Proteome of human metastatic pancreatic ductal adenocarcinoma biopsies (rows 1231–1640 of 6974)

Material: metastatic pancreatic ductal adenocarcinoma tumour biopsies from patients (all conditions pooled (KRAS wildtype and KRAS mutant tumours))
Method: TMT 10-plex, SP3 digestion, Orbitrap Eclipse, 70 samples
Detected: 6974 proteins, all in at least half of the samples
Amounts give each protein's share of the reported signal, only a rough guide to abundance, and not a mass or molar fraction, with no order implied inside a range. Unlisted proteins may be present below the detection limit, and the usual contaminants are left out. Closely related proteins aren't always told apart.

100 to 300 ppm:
gene,name
ACBD3,Golgi resident protein GCP60
ACTA1,"Actin, alpha skeletal muscle"
ACTN2,Alpha-actinin-2
ACY1,Aminoacylase-1
AFM,Afamin
AKR1B10,Aldo-keto reductase family 1 member B10
ALDH5A1,"Succinate-semialdehyde dehydrogenase, mitochondrial"
AP2A1,AP-2 complex subunit alpha-1
ARHGAP1,Rho GTPase-activating protein 1
ATP5MF,"ATP synthase F(0) complex subunit f, mitochondrial"
B2M,Beta-2-microglobulin
BHMT2,S-methylmethionine--homocysteine S-methyltransferase BHMT2
BLMH,Bleomycin hydrolase
BTF3L4,Transcription factor BTF3 homolog 4
BUB3,Mitotic checkpoint protein BUB3
C1QB,Complement C1q subcomponent subunit B
CASK,Peripheral plasma membrane protein CASK
CASP8,Caspase-8
CBL,E3 ubiquitin-protein ligase CBL
CD14,Monocyte differentiation antigen CD14
CD2AP,CD2-associated protein
CDC42BPB,Serine/threonine-protein kinase MRCK beta
CDH1,Cadherin-1
CHMP3,Charged multivesicular body protein 3
CLASP1,CLIP-associating protein 1
CMAS,N-acylneuraminate cytidylyltransferase
CRIP2,Cysteine-rich protein 2
CSDE1,Cold shock domain-containing protein E1
CTSS,Cathepsin S
CTSV,Cathepsin L2
CUL4B,Cullin-4B
CYP2C8,Cytochrome P450 2C8
DBN1,Drebrin
DEF6,Differentially expressed in FDCP 6 homolog
DHRS2,"Dehydrogenase/reductase SDR family member 2, mitochondrial"
DMD,Dystrophin
DPT,Dermatopontin
DTD1,D-aminoacyl-tRNA deacylase 1
ECM1,Extracellular matrix protein 1
EFEMP1,EGF-containing fibulin-like extracellular matrix protein 1
EFTUD2,116 kDa U5 small nuclear ribonucleoprotein component
EIF2S3,Eukaryotic translation initiation factor 2 subunit 3
EIF3J,Eukaryotic translation initiation factor 3 subunit J
EMD,Emerin
ENO3,Beta-enolase
EPB41,Protein 4.1
EREG,Proepiregulin
ERGIC1,Endoplasmic reticulum-Golgi intermediate compartment protein 1
ERP44,Endoplasmic reticulum resident protein 44
ETFB,Electron transfer flavoprotein subunit beta
F12,Coagulation factor XII
FAF2,FAS-associated factor 2
FAM120A,Constitutive coactivator of PPAR-gamma-like protein 1
FERMT2,Fermitin family homolog 2
FLOT2,Flotillin-2
FMOD,Fibromodulin
FTH1,Ferritin heavy chain
FUBP1,Far upstream element-binding protein 1
FUT8,"Alpha-(1,6)-fucosyltransferase"
GAA,Lysosomal alpha-glucosidase
GALNT3,Polypeptide N-acetylgalactosaminyltransferase 3
GCDH,"Glutaryl-CoA dehydrogenase, mitochondrial"
GCLC,Glutamate--cysteine ligase catalytic subunit
GOLGA3,Golgin subfamily A member 3
GOLGB1,Golgin subfamily B member 1
GPAA1,GPI-anchor transamidase component GPAA1
GPRC5A,Retinoic acid-induced protein 3
GSPT1,Eukaryotic peptide chain release factor GTP-binding subunit ERF3A
GSTO1,Glutathione S-transferase omega-1
HINT1,Adenosine 5'-monophosphoramidase HINT1
HK2,Hexokinase-2
HLA-B,"HLA class I histocompatibility antigen, B alpha chain"
HMGCL,"Hydroxymethylglutaryl-CoA lyase, mitochondrial"
HSD17B13,17-beta-hydroxysteroid dehydrogenase 13
HSD17B6,17-beta-hydroxysteroid dehydrogenase type 6
IGFBP7,Insulin-like growth factor-binding protein 7
IGKV4-1,Immunoglobulin kappa variable 4-1
ILK,Scaffold protein ILK
INF2,Inverted formin-2
IPO7,Importin-7
IRS2,Insulin receptor substrate 2
ISOC1,Isochorismatase domain-containing protein 1
ITPRID2,Protein ITPRID2
LARP1,La-related protein 1
LBP,Lipopolysaccharide-binding protein
LRRC47,Leucine-rich repeat-containing protein 47
MAGT1,Dolichyl-diphosphooligosaccharide--protein glycosyltransferase subunit MAGT1
MCCC1,"Methylcrotonoyl-CoA carboxylase subunit alpha, mitochondrial"
MFGE8,Lactadherin
MIA2,Melanoma inhibitory activity protein 2
MRC2,C-type mannose receptor 2
MTAP,S-methyl-5'-thioadenosine phosphorylase
MYBBP1A,Myb-binding protein 1A
MYL9,Myosin regulatory light polypeptide 9
MYO1D,Unconventional myosin-Id
MYO1E,Unconventional myosin-Ie
MYO6,Unconventional myosin-VI
NAGK,N-acetyl-D-glucosamine kinase
NASP,Nuclear autoantigenic sperm protein
NBEAL2,Neurobeachin-like protein 2
NCAM1,Neural cell adhesion molecule 1
NDUFB3,NADH dehydrogenase [ubiquinone] 1 beta subcomplex subunit 3
NID2,Nidogen-2
NOS3,Nitric oxide synthase 3
NSUN2,RNA cytosine C(5)-methyltransferase NSUN2
NUDT5,ADP-sugar pyrophosphatase
NUP155,Nuclear pore complex protein Nup155
OXSR1,Serine/threonine-protein kinase OSR1
PABPC4,Polyadenylate-binding protein 4
PACSIN3,Protein kinase C and casein kinase substrate in neurons protein 3
PAFAH1B1,Platelet-activating factor acetylhydrolase IB subunit beta
PAH,Phenylalanine-4-hydroxylase
PBLD,Phenazine biosynthesis-like domain-containing protein
PBXIP1,Pre-B-cell leukemia transcription factor-interacting protein 1
PCCB,"Propionyl-CoA carboxylase beta chain, mitochondrial"
PCDH1,Protocadherin-1
PCNA,Proliferating cell nuclear antigen
PHGDH,D-3-phosphoglycerate dehydrogenase
PIK3C2A,Phosphatidylinositol 4-phosphate 3-kinase C2 domain-containing subunit alpha
PIP4K2A,Phosphatidylinositol 5-phosphate 4-kinase type-2 alpha
PITPNB,Phosphatidylinositol transfer protein beta isoform
PNP,Purine nucleoside phosphorylase
PPM1G,Protein phosphatase 1G
PRKAA1,5'-AMP-activated protein kinase catalytic subunit alpha-1
PRPF3,U4/U6 small nuclear ribonucleoprotein Prp3
PRPF4,U4/U6 small nuclear ribonucleoprotein Prp4
PRPS1,Ribose-phosphate pyrophosphokinase 1
PSIP1,PC4 and SFRS1-interacting protein
PSMA1,Proteasome subunit alpha type-1
PSMA5,Proteasome subunit alpha type-5
PSMB1,Proteasome subunit beta type-1
PSMB9,Proteasome subunit beta type-9
PSMC6,26S proteasome regulatory subunit 10B
QDPR,Dihydropteridine reductase
RAB10,Ras-related protein Rab-10
RAB14,Ras-related protein Rab-14
RAD50,DNA repair protein RAD50
RALB,Ras-related protein Ral-B
RBM3,RNA-binding protein 3
RBM34,RNA-binding protein 34
RBM39,RNA-binding protein 39
RCN3,Reticulocalbin-3
RPL12,Large ribosomal subunit protein uL11
RPS10,Small ribosomal subunit protein eS10
RPS20,Small ribosomal subunit protein uS10
RPS28,Small ribosomal subunit protein eS28
RRS1,Ribosome biogenesis regulatory protein homolog
SCRIB,Protein scribble homolog
SEC23IP,SEC23-interacting protein
SEC62,Translocation protein SEC62
SERPINA4,Kallistatin
SERPINF2,Alpha-2-antiplasmin
SF3A3,Splicing factor 3A subunit 3
SH3BGRL3,SH3 domain-binding glutamic acid-rich-like protein 3
SLC25A1,"Tricarboxylate transport protein, mitochondrial"
SLC25A11,Mitochondrial 2-oxoglutarate/malate carrier protein
SLC27A5,Long-chain fatty acid transport protein 5
SLC39A7,Zinc transporter SLC39A7
SLC3A2,Amino acid transporter heavy chain SLC3A2
SMAP,Small acidic protein
SORBS2,Sorbin and SH3 domain-containing protein 2
SPATS2L,SPATS2-like protein
SRRT,Serrate RNA effector molecule homolog
SRSF9,Serine/arginine-rich splicing factor 9
SUN2,SUN domain-containing protein 2
SUOX,"Sulfite oxidase, mitochondrial"
SUPT16H,FACT complex subunit SPT16
TAP1,Antigen peptide transporter 1
TBL2,Transducin beta-like protein 2
TECPR2,Tectonin beta-propeller repeat-containing protein 2
THOP1,Thimet oligopeptidase
TIAL1,Nucleolysin TIAR
TM9SF3,Transmembrane 9 superfamily member 3
TMBIM6,Bax inhibitor 1
TNKS1BP1,182 kDa tankyrase-1-binding protein
TNS1,Tensin-1
TNXB,Tenascin-X
TPBG,Trophoblast glycoprotein
TRIM47,E3 ubiquitin-protein ligase TRIM47
TTLL12,Tubulin--tyrosine ligase-like protein 12
TTN,Titin
TWF1,Twinfilin-1
TXNL1,Thioredoxin-like protein 1
TXNRD2,"Thioredoxin reductase 2, mitochondrial"
UGT2B15,UDP-glucuronosyltransferase 2B15
UPF2,Regulator of nonsense transcripts 2
UQCRFS1,"Cytochrome b-c1 complex subunit Rieske, mitochondrial"
WASF2,Actin-binding protein WASF2
XPNPEP1,Xaa-Pro aminopeptidase 1
XRN2,5'-3' exoribonuclease 2
YARS1,"Tyrosine--tRNA ligase, cytoplasmic"
ZMPSTE24,CAAX prenyl protease 1 homolog

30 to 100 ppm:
symbol,protein name
AACS,Acetoacetyl-CoA synthetase
AASS,"Alpha-aminoadipic semialdehyde synthase, mitochondrial"
ABHD14B,Putative protein-lysine deacylase ABHD14B
ACACB,Acetyl-CoA carboxylase 2
ACOX1,Peroxisomal acyl-coenzyme A oxidase 1
ACSL3,Fatty acid CoA ligase Acsl3
ACSM3,"Acyl-coenzyme A synthetase ACSM3, mitochondrial"
ACSS2,"Acetyl-coenzyme A synthetase, cytoplasmic"
ADK,Adenosine kinase
ADRM1,Proteasomal ubiquitin receptor ADRM1
AK2,"Adenylate kinase 2, mitochondrial"
AKR1C3,Aldo-keto reductase family 1 member C3
ALCAM,CD166 antigen
ALDH8A1,2-aminomuconic semialdehyde dehydrogenase
ALDOC,Fructose-bisphosphate aldolase C
ALYREF,THO complex subunit 4
AP1G1,AP-1 complex subunit gamma-1
APOC1,Apolipoprotein C-I
APP,Amyloid-beta precursor protein
AREG,Amphiregulin
ARFGAP2,ADP-ribosylation factor GTPase-activating protein 2
ARHGEF1,Rho guanine nucleotide exchange factor 1
ARPC3,Actin-related protein 2/3 complex subunit 3
ATP5IF1,"ATPase inhibitor, mitochondrial"
ATP6V1B2,"V-type proton ATPase subunit B, brain isoform"
AUH,"Methylglutaconyl-CoA hydratase, mitochondrial"
BAZ1B,Tyrosine-protein kinase BAZ1B
CAD,Multifunctional protein CAD
CARS1,"Cysteine--tRNA ligase, cytoplasmic"
CBX5,Chromobox protein homolog 5
CCDC6,Coiled-coil domain-containing protein 6
CD163,Scavenger receptor cysteine-rich type 1 protein M130
CKB,Creatine kinase B-type
CLIC4,Chloride intracellular channel protein 4
COMT,Catechol O-methyltransferase
COTL1,Coactosin-like protein
COX5B,"Cytochrome c oxidase subunit 5B, mitochondrial"
CPOX,"Oxygen-dependent coproporphyrinogen-III oxidase, mitochondrial"
CPSF7,Cleavage and polyadenylation specificity factor subunit 7
CS,"Citrate synthase, mitochondrial"
CTNNBL1,Beta-catenin-like protein 1
CYP2C9,Cytochrome P450 2C9
DES,Desmin
DHCR24,Delta(24)-sterol reductase
DHRS4,Dehydrogenase/reductase SDR family member 4
DHTKD1,2-oxoadipate dehydrogenase complex component E1
DHX29,ATP-dependent RNA helicase DHX29
DLST,"Dihydrolipoyllysine-residue succinyltransferase component of 2-oxoglutarate dehydrogenase complex, mitochondrial"
DMBT1,Scavenger receptor cysteine-rich domain-containing protein DMBT1
DNAJA2,DnaJ homolog subfamily A member 2
DNAJC13,DnaJ homolog subfamily C member 13
DNM1L,Dynamin-1-like protein
DPP4,Dipeptidyl peptidase 4
DST,Dystonin
DYNC1LI2,Cytoplasmic dynein 1 light intermediate chain 2
EFL1,Elongation factor-like GTPase 1
EHBP1L1,EH domain-binding protein 1-like protein 1
EHD4,EH domain-containing protein 4
EIF3H,Eukaryotic translation initiation factor 3 subunit H
EPS8L3,Epidermal growth factor receptor kinase substrate 8-like protein 3
ERLIN1,Erlin-1
ESYT2,Extended synaptotagmin-2
ETHE1,"Persulfide dioxygenase ETHE1, mitochondrial"
EXOC1,Exocyst complex component 1
F9,Coagulation factor IX
FAM83A,Protein FAM83A
FAU,Ubiquitin-like FUBI-ribosomal protein eS30 fusion protein
FHL1,Four and a half LIM domains protein 1
FKBP7,Peptidyl-prolyl cis-trans isomerase FKBP7
FKBP9,Peptidyl-prolyl cis-trans isomerase FKBP9
FTCD,Formimidoyltransferase-cyclodeaminase
FTSJ3,pre-rRNA 2'-O-ribose RNA methyltransferase FTSJ3
FXR1,RNA-binding protein FXR1
G3BP2,Ras GTPase-activating protein-binding protein 2
GBP2,Guanylate-binding protein 2
GCN1,Stalled ribosome sensor GCN1
GDA,Guanine deaminase
GDI1,Rab GDP dissociation inhibitor alpha
GLO1,Lactoylglutathione lyase
GOLGA2,Golgin subfamily A member 2
GRHPR,Glyoxylate reductase/hydroxypyruvate reductase
GSTM1,Glutathione S-transferase Mu 1
H6PD,GDH/6PGL endoplasmic bifunctional protein
HARS1,"Histidine--tRNA ligase, cytoplasmic"
HELZ2,3'-5' exoribonuclease HELZ2
HEXA,Beta-hexosaminidase subunit alpha
HEXB,Beta-hexosaminidase subunit beta
HSD17B2,17-beta-hydroxysteroid dehydrogenase type 2
HSPA13,Heat shock 70 kDa protein 13
HSPA2,Heat shock-related 70 kDa protein 2
HUWE1,E3 ubiquitin-protein ligase HUWE1
IGF2R,Cation-independent mannose-6-phosphate receptor
IKBKG,NF-kappa-B essential modulator
ITGAM,Integrin alpha-M
KDM3B,Lysine-specific demethylase 3B
KIF13B,Kinesin-like protein KIF13B
KMO,Kynurenine 3-monooxygenase
LARS2,"Leucine--tRNA ligase, mitochondrial"
LGALS3,Galectin-3
LIPA,Lysosomal acid lipase/cholesteryl ester hydrolase
LOXL2,Lysyl oxidase homolog 2
MACROH2A2,Core histone macro-H2A.2
MAT2A,S-adenosylmethionine synthase isoform type-2
MRTO4,mRNA turnover protein 4 homolog
MTARC2,Mitochondrial amidoxime reducing component 2
MXRA5,Matrix-remodeling-associated protein 5
MYO1A,Unconventional myosin-Ia
NAPA,Alpha-soluble NSF attachment protein
NCEH1,Neutral cholesterol ester hydrolase 1
NCSTN,Nicastrin
NDRG2,Protein NDRG2
NIPSNAP1,Protein NipSnap homolog 1
NIT2,Omega-amidase NIT2
NMI,N-myc-interactor
NMT1,Glycylpeptide N-tetradecanoyltransferase 1
NPLOC4,Nuclear protein localization protein 4 homolog
NSF,Vesicle-fusing ATPase
OPLAH,5-oxoprolinase
OSBPL8,Oxysterol-binding protein-related protein 8
P3H1,Prolyl 3-hydroxylase 1
PAPSS2,Bifunctional 3'-phosphoadenosine 5'-phosphosulfate synthase 2
PCNP,PEST proteolytic signal-containing nuclear protein
PDLIM1,PDZ and LIM domain protein 1
PFKFB3,"6-phosphofructo-2-kinase/fructose-2,6-bisphosphatase 3"
PHPT1,14 kDa phosphohistidine phosphatase
PKN2,Serine/threonine-protein kinase N2
PLIN3,Perilipin-3
PLOD1,"Procollagen-lysine,2-oxoglutarate 5-dioxygenase 1"
PLOD3,Multifunctional procollagen lysine hydroxylase and glycosyltransferase LH3
POFUT1,GDP-fucose protein O-fucosyltransferase 1
PON3,Serum paraoxonase/lactonase 3
PPP1CA,Serine/threonine-protein phosphatase PP1-alpha catalytic subunit
PRKACA,cAMP-dependent protein kinase catalytic subunit alpha
PROS1,Vitamin K-dependent protein S
PRRC2C,Protein PRRC2C
PRTN3,Myeloblastin
PSMB4,Proteasome subunit beta type-4
PSMB7,Proteasome subunit beta type-7
PSMC5,26S proteasome regulatory subunit 8
PSME2,Proteasome activator complex subunit 2
PSPC1,Paraspeckle component 1
PTPN11,Tyrosine-protein phosphatase non-receptor type 11
PUF60,Poly(U)-binding-splicing factor PUF60
PUM3,Pumilio homolog 3
PURB,Transcriptional regulator protein Pur-beta
PXDN,Peroxidasin homolog
QNG1,Queuosine 5'-phosphate N-glycosylase/hydrolase
QSOX1,Sulfhydryl oxidase 1
RAB8A,Ras-related protein Rab-8A
RAI14,Ankycorbin
RCN2,Reticulocalbin-2
REEP5,Receptor expression-enhancing protein 5
RFTN1,Raftlin
ROCK2,Rho-associated protein kinase 2
RPA1,Replication protein A 70 kDa DNA-binding subunit
RRAS,Ras-related protein R-Ras
SAMM50,Sorting and assembly machinery component 50 homolog
SARNP,SAP domain-containing ribonucleoprotein
SBDS,Ribosome maturation protein SBDS
SCARB1,Scavenger receptor class B member 1
SEC22B,Vesicle-trafficking protein SEC22b
SEC61B,Protein transport protein Sec61 subunit beta
SEL1L,Protein sel-1 homolog 1
SERPINB5,Serpin B5
SFN,14-3-3 protein sigma
SKIC3,Superkiller complex protein 3
SLC16A1,Monocarboxylate transporter 1
SLC25A20,Mitochondrial carnitine/acylcarnitine carrier protein
SLC25A24,Mitochondrial adenyl nucleotide antiporter SLC25A24
SLC25A4,ADP/ATP translocase 1
SMARCE1,SWI/SNF-related matrix-associated actin-dependent regulator of chromatin subfamily E member 1
SMS,Spermine synthase
SMU1,WD40 repeat-containing protein SMU1
SNRPA,U1 small nuclear ribonucleoprotein A
SNRPD3,Small nuclear ribonucleoprotein Sm D3
SNX6,Sorting nexin-6
SNX9,Sorting nexin-9
SPECC1L,Cytospin-A
SPR,Sepiapterin reductase
SRP68,Signal recognition particle subunit SRP68
SRSF10,Serine/arginine-rich splicing factor 10
SRSF6,Serine/arginine-rich splicing factor 6
SSBP1,"Single-stranded DNA-binding protein, mitochondrial"
SSR4,Translocon-associated protein subunit delta
SSRP1,FACT complex subunit SSRP1
STARD10,START domain-containing protein 10
STK10,Serine/threonine-protein kinase 10
STXBP3,Syntaxin-binding protein 3
SUGT1,Protein SGT1 homolog
SUMO1,Small ubiquitin-related modifier 1
SYNE2,Nesprin-2
SYNGR2,Synaptogyrin-2
TCERG1,Transcription elongation regulator 1
THY1,Thy-1 membrane glycoprotein
TMSB10,Thymosin beta-10
TNS4,Tensin-4
TOMM40,Mitochondrial import receptor subunit TOM40 homolog
TOR1AIP1,Torsin-1A-interacting protein 1
TPP2,Tripeptidyl-peptidase 2
TRIM26,Tripartite motif-containing protein 26
TSPAN8,Tetraspanin-8
TXLNA,Alpha-taxilin
UBA2,SUMO-activating enzyme subunit 2
UBA6,Ubiquitin-like modifier-activating enzyme 6
UBE2L3,Ubiquitin-conjugating enzyme E2 L3
UBE2V1,Ubiquitin-conjugating enzyme E2 variant 1
UBXN1,UBX domain-containing protein 1
UROC1,Urocanate hydratase
USP7,Ubiquitin carboxyl-terminal hydrolase 7
VPS16,Vacuolar protein sorting-associated protein 16 homolog
VPS26A,Vacuolar protein sorting-associated protein 26A
VPS29,Vacuolar protein sorting-associated protein 29
VWA8,von Willebrand factor A domain-containing protein 8
VWF,von Willebrand factor
WASHC2A,WASH complex subunit 2A
YIPF3,Protein YIPF3
YWHAQ,14-3-3 protein theta
ZC3HAV1,Zinc finger CCCH-type antiviral protein 1